# Bacillus subtilis Uncharacterized HTH-type transcriptional regulator YurK (yurK)

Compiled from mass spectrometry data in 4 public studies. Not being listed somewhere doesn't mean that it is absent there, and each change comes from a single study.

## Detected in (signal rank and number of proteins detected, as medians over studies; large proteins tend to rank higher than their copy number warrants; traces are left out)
• cultured cells — no. 660 of 1900 (2 studies, 290 to 1000)
• pellicle biofilm — no. 1700 of 2500 (1 study)

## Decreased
• 75 g/L surfactin (10 min) vs untreated [Bacillus subtilis strain 168 (KM0) cells grown in mineral salt medium]: 1.9x (n=3)
• 60 min at 54 °C vs before heat shock, ymcA deletion [Bacillus subtilis cultures grown in LB medium at 37 °C]: 2.7x (n=3)